## HEMA1 – Glutamyl-tRNA reductase 1, chloroplastic in Arabidopsis thaliana [P42804]

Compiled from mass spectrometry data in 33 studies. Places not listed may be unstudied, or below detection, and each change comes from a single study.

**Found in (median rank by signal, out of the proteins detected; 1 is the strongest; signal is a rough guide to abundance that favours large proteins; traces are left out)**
- rosette; rank 1100 of 2500 (3 studies, 480 to 2500)
- shoot; rank 1700 of 4400 (5 studies, 1300 to 2700)
- embryo; rank 1300 of 1900 (1 study)
- leaf; rank 1700 of 3100 (5 studies, 1400 to 1900)
- seedling; rank 2100 of 4500 (12 studies, middle half 1600 to 2700)
- whole plant; rank 2200 of 4600 (5 studies, 1400 to 5400)
- root; rank 2700 of 5500 (2 studies, 1400 to 4000)

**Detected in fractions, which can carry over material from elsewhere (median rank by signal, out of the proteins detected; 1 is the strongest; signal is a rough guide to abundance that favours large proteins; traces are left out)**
- leaf, thylakoid BN-PAGE band 1; rank 110 of 460 (1 study)
- shoot, thylakoids; rank 770 of 2600 (1 study)

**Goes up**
- heterozygous uS10c deletion vs wild type — 3-day-old Arabidopsis thaliana seedlings — 2.4× (n=3)
- nitrogen starvation vs control with nitrogen, in atg8 nine-gene mutant — Arabidopsis thaliana plants — 1.9× (n=4)

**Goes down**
- pNHP1 line vs wild type — leaves of 28-day-old Arabidopsis thaliana plants — 1.6× (n=3)
- pNHP2 line vs wild type — leaves of 28-day-old Arabidopsis thaliana plants — 1.9× (n=3)
- 150 mM NaCl for 2 days vs untreated, in bes1-D — seedlings of Arabidopsis thaliana bes1-D mutant — 3.4× (n=3)
- snap33-1 mutant vs wild type — 12-day-old Arabidopsis thaliana seedlings — 2.1× (n=3)
- cycloheximide (24 h) vs no cycloheximide (24 h), wild type — 15-day-old Arabidopsis thaliana Col-0 seedlings grown on MS agar with 1% sucrose — 3× (n=5)
- lincomycin vs untreated, in gun1-102 mutant — 6-day-old Arabidopsis thaliana gun1-102 mutant seedlings — quantified only in gun1 control (n=3)
- var1-1 mutant vs wild type, under cold stress at 12 °C — whole Arabidopsis thaliana plants — 2.3× (n=3)
- carbon starvation vs control with carbon — Arabidopsis thaliana Col-0 plants — quantified only in control (n=4)
- nitrogen starvation vs control with nitrogen — Arabidopsis thaliana Col-0 plants — 8.6× (n=4)
- carbon starvation vs control with carbon, in atg5 knockout — Arabidopsis thaliana plants — 6.4× (n=4)
- nitrogen starvation vs control with nitrogen, in atg5 knockout — Arabidopsis thaliana plants — 6.2× (n=4); this study has 2 more such comparisons